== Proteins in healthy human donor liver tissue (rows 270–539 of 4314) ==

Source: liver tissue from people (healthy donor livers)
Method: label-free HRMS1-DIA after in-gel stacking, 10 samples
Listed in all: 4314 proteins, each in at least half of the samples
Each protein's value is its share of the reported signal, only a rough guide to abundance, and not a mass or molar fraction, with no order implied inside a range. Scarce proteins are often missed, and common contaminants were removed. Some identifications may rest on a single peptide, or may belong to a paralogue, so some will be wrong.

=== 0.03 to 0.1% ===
gene	protein
ABCD3	ATP-binding cassette sub-family D member 3
ACAD11	Acyl-CoA dehydrogenase family member 11
ACADS	Short-chain specific acyl-CoA dehydrogenase, mitochondrial
ACO2	Aconitate hydratase, mitochondrial
ACOT13	Acyl-coenzyme A thioesterase 13
ACOX2	Peroxisomal acyl-coenzyme A oxidase 2
ACSM2A	Acyl-coenzyme A synthetase ACSM2A, mitochondrial
ACTN4	Alpha-actinin-4
ACTR3	Actin-related protein 3
ADH7	All-trans-retinol dehydrogenase [NAD(+)] ADH7
AK3	GTP:AMP phosphotransferase AK3, mitochondrial
AK4	Adenylate kinase 4, mitochondrial
ALDH1B1	Aldehyde dehydrogenase X, mitochondrial
ALDH3A2	Aldehyde dehydrogenase family 3 member A2
ALDH8A1	2-aminomuconic semialdehyde dehydrogenase
ANXA2	Annexin A2
ANXA4	Annexin A4
AP2B1	AP-2 complex subunit beta
APEX1	DNA repair nuclease/redox regulator APEX1
ARCN1	Coatomer subunit delta
ARF3/ARF1	ADP-ribosylation factor 3
ARF4	ADP-ribosylation factor 4
ARPC2	Actin-related protein 2/3 complex subunit 2
ARPC4	Actin-related protein 2/3 complex subunit 4
ATG4B	Cysteine protease ATG4B
ATP1A1	Sodium/potassium-transporting ATPase subunit alpha-1
ATP5F1C	ATP synthase F(1) complex subunit gamma, mitochondrial
ATP5ME	ATP synthase F(0) complex subunit e, mitochondrial
ATP5PB	ATP synthase peripheral stalk subunit b, mitochondrial
ATP5PO	ATP synthase peripheral stalk subunit OSCP, mitochondrial
BDH1	D-beta-hydroxybutyrate dehydrogenase, mitochondrial
BHMT2	S-methylmethionine--homocysteine S-methyltransferase BHMT2
BLVRB	Flavin reductase (NADPH)
BPHL	Serine hydrolase BPHL
C11orf54	Ester hydrolase C11orf54
C3	Complement C3
CAPN1	Calpain-1 catalytic subunit
CAPZA2	F-actin-capping protein subunit alpha-2
CCT2	T-complex protein 1 subunit beta
CCT3	T-complex protein 1 subunit gamma
CCT6A	T-complex protein 1 subunit zeta
CFL1	Cofilin-1
CHDH	Choline dehydrogenase, mitochondrial
CLTC	Clathrin heavy chain 1
CMPK1	UMP-CMP kinase
COQ7	NADPH-dependent 3-demethoxyubiquinone 3-hydroxylase, mitochondrial
COX4I1	Cytochrome c oxidase subunit 4 isoform 1, mitochondrial
COX6C	Cytochrome c oxidase subunit 6C
COX7A2	Cytochrome c oxidase subunit 7A2, mitochondrial
CPT2	Carnitine O-palmitoyltransferase 2, mitochondrial
CRAT	Carnitine O-acetyltransferase
CRP	C-reactive protein
CRYL1	Lambda-crystallin homolog
CSTB	Cystatin-B
CTH	Cystathionine gamma-lyase
CTNNB1	Catenin beta-1
CTSB	Cathepsin B
CYC1	Cytochrome c1, heme protein, mitochondrial
CYCS	Cytochrome c
CYP1A2	Cytochrome P450 1A2
CYP27A1	Sterol 26-hydroxylase, mitochondrial
CYP2D6	Cytochrome P450 2D6
CYP4A11	Cytochrome P450 4A11
CYP4F11	Cytochrome P450 4F11
CYP8B1	7-alpha-hydroxycholest-4-en-3-one 12-alpha-hydroxylase
DARS1	Aspartate--tRNA ligase, cytoplasmic
DDAH1	N(G),N(G)-dimethylarginine dimethylaminohydrolase 1
DDOST	Dolichyl-diphosphooligosaccharide--protein glycosyltransferase 48 kDa subunit
DDX1	ATP-dependent RNA helicase DDX1
DDX39A	ATP-dependent RNA helicase DDX39A
DHCR24	Delta(24)-sterol reductase
DHCR7	7-dehydrocholesterol reductase
DHRS4	Dehydrogenase/reductase SDR family member 4
DLST	Dihydrolipoyllysine-residue succinyltransferase component of 2-oxoglutarate dehydrogenase complex, mitochondrial
DMGDH	Dimethylglycine dehydrogenase, mitochondrial
EBP	3-beta-hydroxysteroid-Delta(8),Delta(7)-isomerase
ECHDC2	Enoyl-CoA hydratase domain-containing protein 2, mitochondrial
ECI1	Enoyl-CoA delta isomerase 1, mitochondrial
EEF1D	Elongation factor 1-delta
ENTPD5	Nucleoside diphosphate phosphatase ENTPD5
ERP44	Endoplasmic reticulum resident protein 44
ESD	S-formylglutathione hydrolase
ETFDH	Electron transfer flavoprotein-ubiquinone oxidoreductase, mitochondrial
FAHD2A	Oxaloacetate tautomerase FAHD2A, mitochondrial
FDPS	Farnesyl pyrophosphate synthase
FERMT3	Fermitin family homolog 3
FGA	Fibrinogen alpha chain
FGB	Fibrinogen beta chain
FKBP2	Peptidyl-prolyl cis-trans isomerase FKBP2
FMO5	Flavin-containing monooxygenase 5
GAA	Lysosomal alpha-glucosidase
GALK1	Galactokinase
GBE1	1,4-alpha-glucan-branching enzyme
GCHFR	GTP cyclohydrolase 1 feedback regulatory protein
GLO1	Lactoylglutathione lyase
GLUL	Glutamine synthetase
GNAI2	Guanine nucleotide-binding protein G(i) subunit alpha-2
GNMT	Glycine N-methyltransferase
GPD1	Glycerol-3-phosphate dehydrogenase [NAD(+)], cytoplasmic
GPT	Alanine aminotransferase 1
GSR	Glutathione reductase, mitochondrial
GSTT1	Glutathione S-transferase theta-1
H2BC12/H2BC12L/H2BC5/…	Histone H2B type 1-K
H2BC20P/H2BC19P	Putative histone H2B type 2-C
HAAO	3-hydroxyanthranilate 3,4-dioxygenase
HACD3	Very-long-chain (3R)-3-hydroxyacyl-CoA dehydratase 3
HAGH	Hydroxyacylglutathione hydrolase, mitochondrial
HDLBP	Vigilin
HGD	Homogentisate 1,2-dioxygenase
HINT2	Adenosine 5'-monophosphoramidase HINT2
HMGCL	Hydroxymethylglutaryl-CoA lyase, mitochondrial
HNMT	Histamine N-methyltransferase
HNRNPA1	Heterogeneous nuclear ribonucleoprotein A1
HNRNPA3	Heterogeneous nuclear ribonucleoprotein A3
HNRNPC	Heterogeneous nuclear ribonucleoproteins C1/C2
HNRNPK	Heterogeneous nuclear ribonucleoprotein K
HNRNPR	Heterogeneous nuclear ribonucleoprotein R
HSD17B11	Estradiol 17-beta-dehydrogenase 11
HSD17B12	Very-long-chain 3-oxoacyl-CoA reductase
HSD17B13	17-beta-hydroxysteroid dehydrogenase 13
HSD17B2	17-beta-hydroxysteroid dehydrogenase type 2
HSDL2	Hydroxysteroid dehydrogenase-like protein 2
HSPA4	Heat shock 70 kDa protein 4
HSPA9	Stress-70 protein, mitochondrial
HYOU1	Hypoxia up-regulated protein 1
IQGAP1	Ras GTPase-activating-like protein IQGAP1
KRT19	Keratin, type I cytoskeletal 19
LMAN1	Protein ERGIC-53
LMNA	Prelamin-A/C
LRRC59	Leucine-rich repeat-containing protein 59
LTA4H	Leukotriene A-4 hydrolase
MAPK1	Mitogen-activated protein kinase 1
MCCC1	Methylcrotonoyl-CoA carboxylase subunit alpha, mitochondrial
MCCC2	Methylcrotonoyl-CoA carboxylase beta chain, mitochondrial
MMUT	Methylmalonyl-CoA mutase, mitochondrial
MPDU1	Mannose-P-dolichol utilization defect 1 protein
MSN	Moesin
MTARC2	Mitochondrial amidoxime reducing component 2
MTCH2	Mitochondrial carrier homolog 2
NADK2	NAD kinase 2, mitochondrial
NAPRT	Nicotinate phosphoribosyltransferase
NCL	Nucleolin
NDRG2	Protein NDRG2
NDUFA4	Cytochrome c oxidase subunit NDUFA4
NDUFA9	NADH dehydrogenase [ubiquinone] 1 alpha subcomplex subunit 9, mitochondrial
NDUFS1	NADH-ubiquinone oxidoreductase 75 kDa subunit, mitochondrial
NIT2	Omega-amidase NIT2
NT5C2	Cytosolic purine 5'-nucleotidase
PA2G4	Proliferation-associated protein 2G4
PABPC1	Polyadenylate-binding protein 1
PCBD1	Pterin-4-alpha-carbinolamine dehydratase
PCBP1	Poly(rC)-binding protein 1
PCK1	Phosphoenolpyruvate carboxykinase, cytosolic [GTP]
PCYOX1	Prenylcysteine oxidase 1
PEPD	Xaa-Pro dipeptidase
PGRMC1	Membrane-associated progesterone receptor component 1
PGRMC2	Membrane-associated progesterone receptor component 2
PHB1	Prohibitin 1
PIPOX	Peroxisomal sarcosine oxidase
PLEC	Plectin
PLS3	Plastin-3
PNPO	Pyridoxine-5'-phosphate oxidase
PPA2	Inorganic pyrophosphatase 2, mitochondrial
PPP2R1A	Serine/threonine-protein phosphatase 2A 65 kDa regulatory subunit A alpha isoform
PRDX5	Peroxiredoxin-5, mitochondrial
PRELP	Prolargin
PRKCSH	Glucosidase 2 subunit beta
PRXL2A	Peroxiredoxin-like 2A
PSAT1	Phosphoserine aminotransferase
PSMA1	Proteasome subunit alpha type-1
PSMA3	Proteasome subunit alpha type-3
PSMA4	Proteasome subunit alpha type-4
PSMA5	Proteasome subunit alpha type-5
PSMA6	Proteasome subunit alpha type-6
PSMA7	Proteasome subunit alpha type-7
PSMB2	Proteasome subunit beta type-2
PSMD3	26S proteasome non-ATPase regulatory subunit 3
PTBP1	Polypyrimidine tract-binding protein 1
RAB14	Ras-related protein Rab-14
RAB6A	Ras-related protein Rab-6A
RAC1	Ras-related C3 botulinum toxin substrate 1
RACK1	Small ribosomal subunit protein RACK1
RAN	GTP-binding nuclear protein Ran
RAP1B	Ras-related protein Rap-1b
REEP6	Receptor expression-enhancing protein 6
RHOC	Rho-related GTP-binding protein RhoC
RNH1	Ribonuclease inhibitor
RPL11	Large ribosomal subunit protein uL5
RPL12	Large ribosomal subunit protein uL11
RPL13	Large ribosomal subunit protein eL13
RPL14	Large ribosomal subunit protein eL14
RPL15	Large ribosomal subunit protein eL15
RPL18	Large ribosomal subunit protein eL18
RPL18A	Large ribosomal subunit protein eL20
RPL22	Large ribosomal subunit protein eL22
RPL27	Large ribosomal subunit protein eL27
RPL27A	Large ribosomal subunit protein uL15
RPL3	Large ribosomal subunit protein uL3
RPL30	Large ribosomal subunit protein eL30
RPL36	Large ribosomal subunit protein eL36
RPL4	Large ribosomal subunit protein uL4
RPL5	Large ribosomal subunit protein uL18
RPL6	Large ribosomal subunit protein eL6
RPL7	Large ribosomal subunit protein uL30
RPL7A	Large ribosomal subunit protein eL8
RPL8	Large ribosomal subunit protein uL2
RPL9	Large ribosomal subunit protein uL6
RPLP0	Large ribosomal subunit protein uL10
RPN2	Dolichyl-diphosphooligosaccharide--protein glycosyltransferase subunit 2
RPS10	Small ribosomal subunit protein eS10
RPS11	Small ribosomal subunit protein uS17
RPS12	Small ribosomal subunit protein eS12
RPS13	Small ribosomal subunit protein uS15
RPS15A	Small ribosomal subunit protein uS8
RPS17	Small ribosomal subunit protein eS17
RPS19	Small ribosomal subunit protein eS19
RPS2	Small ribosomal subunit protein uS5
RPS27A	Ubiquitin-ribosomal protein eS31 fusion protein
RPS3A	Small ribosomal subunit protein eS1
RPS6	Small ribosomal subunit protein eS6
RPS7	Small ribosomal subunit protein eS7
RPS8	Small ribosomal subunit protein eS8
RPSA	Small ribosomal subunit protein uS2
RRBP1	Ribosome-binding protein 1
S100A8	Protein S100-A8
SAR1A	Small COPII coat GTPase SAR1A
SARDH	Sarcosine dehydrogenase, mitochondrial
SARS1	Serine--tRNA ligase, cytoplasmic
SCCPDH	Saccharopine dehydrogenase-like oxidoreductase
SDHA	Succinate dehydrogenase [ubiquinone] flavoprotein subunit, mitochondrial
SDHB	Succinate dehydrogenase [ubiquinone] iron-sulfur subunit, mitochondrial
SDHC	Succinate dehydrogenase cytochrome b560 subunit, mitochondrial
SEC11A	Signal peptidase complex catalytic subunit SEC11A
SEC14L2	SEC14-like protein 2
SEC61A1	Protein transport protein Sec61 subunit alpha isoform 1
SFXN1	Sideroflexin-1
SLC25A13	Electrogenic aspartate/glutamate antiporter SLC25A13, mitochondrial
SLC25A20	Mitochondrial carnitine/acylcarnitine carrier protein
SLC27A2	Long-chain fatty acid transport protein 2
SLX4IP	Protein SLX4IP
SPRYD4	SPRY domain-containing protein 4
SPTAN1	Spectrin alpha chain, non-erythrocytic 1
SQOR	Sulfide:quinone oxidoreductase, mitochondrial
SSR4	Translocon-associated protein subunit delta
SUCLG2	Succinate--CoA ligase [GDP-forming] subunit beta, mitochondrial
SYNCRIP	Heterogeneous nuclear ribonucleoprotein Q
TARS1	Threonine--tRNA ligase 1, cytoplasmic
TECR	Very-long-chain enoyl-CoA reductase
TLN1	Talin-1
TMED10	Transmembrane emp24 domain-containing protein 10
TMEM205	Transmembrane protein 205
TPP1	Tripeptidyl-peptidase 1
TRAP1	Heat shock protein 75 kDa, mitochondrial
TUBB2A	Tubulin beta-2A chain
TUFM	Elongation factor Tu, mitochondrial
TXN	Thioredoxin
UBA1	Ubiquitin-like modifier-activating enzyme 1
UGT1A1	UDP-glucuronosyltransferase 1A1
UGT2B10	UDP-glucuronosyltransferase 2B10
UPB1	Beta-ureidopropionase
UQCR10	Cytochrome b-c1 complex subunit 9
UQCRC2	Cytochrome b-c1 complex subunit 2, mitochondrial
UQCRFS1	Cytochrome b-c1 complex subunit Rieske, mitochondrial
VDAC2	Non-selective voltage-gated ion channel VDAC2
VIM	Vimentin
WDR1	WD repeat-containing protein 1
XDH	Xanthine dehydrogenase/oxidase
XRCC6	X-ray repair cross-complementing protein 6
YWHAE	14-3-3 protein epsilon
YWHAZ	14-3-3 protein zeta/delta